Arabidopsis thaliana At1g64500 (F1N19.7) [AT1G64500]

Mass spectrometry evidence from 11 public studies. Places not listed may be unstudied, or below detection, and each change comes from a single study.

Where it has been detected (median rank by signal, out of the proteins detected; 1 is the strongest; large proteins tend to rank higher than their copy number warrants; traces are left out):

seedling	#2800 of 6100 (4 studies, 2800 to 3500)
whole plant	#3800 of 10000 (1 study)
leaf epidermis (Arabidopsis thaliana with Fusarium graminearum)	#2400 of 3600 (1 study)
shoot	#2400 of 3700 (1 study)

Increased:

24 h white light vs 0 h (etiolated), in whole seedlings of Arabidopsis thaliana Col-0 grown 3 days in the dark: 20× (n=3)
72 h white light vs 0 h (etiolated), in whole seedlings of Arabidopsis thaliana Col-0 grown 3 days in the dark: 25× (n=3)
96 h white light vs 0 h (etiolated), in whole seedlings of Arabidopsis thaliana Col-0 grown 3 days in the dark: 33× (n=3)

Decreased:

8 h high light vs normal light, in leaves of 5-week-old Arabidopsis thaliana Col-0 plants: 2× (n=4)
nitrogen starvation vs control with nitrogen, in Arabidopsis thaliana Col-0 plants: quantified only in control (n=4)
nitrogen starvation vs control with nitrogen, in atg7 knockout, in Arabidopsis thaliana plants: quantified only in atg7 control (n=4)

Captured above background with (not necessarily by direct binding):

TurboID-YFP-LTI6b pull-down vs untagged rhm1-1 background, in streptavidin pull-downs from biotin-treated rhm1-1 mutant seedlings expressing TurboID-YFP-LTI6b vs streptavidin pull-downs from biotin-treated rhm1-1 mutant seedlings without TurboID construct: 33× (n=3)
TurboID-ROP6 pull-down vs TurboID-YFP alone, both IAA-treated, in streptavidin pull-downs from 7-day-old Arabidopsis thaliana seedlings expressing TurboID-Venus-ROP6 vs streptavidin pull-downs from 7-day-old Arabidopsis thaliana seedlings expressing TurboID-YFP: 3.9× (n=3)